## NADH-ubiquinone oxidoreductase chain 5 (ND5) in Drosophila melanogaster [A0A1S6KX82]

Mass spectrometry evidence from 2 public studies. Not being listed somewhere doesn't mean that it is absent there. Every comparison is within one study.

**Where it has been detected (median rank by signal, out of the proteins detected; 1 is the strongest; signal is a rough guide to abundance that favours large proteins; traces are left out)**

- head  rank 2900 of 5300 (1 study)

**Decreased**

- indirect flight muscles of adult Drosophila melanogaster | salm knockdown vs wild type | 5.1-fold (n=2)

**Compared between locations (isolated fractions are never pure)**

- Drosophila melanogaster | jump muscle vs flight muscle | 10-fold lower (n=2)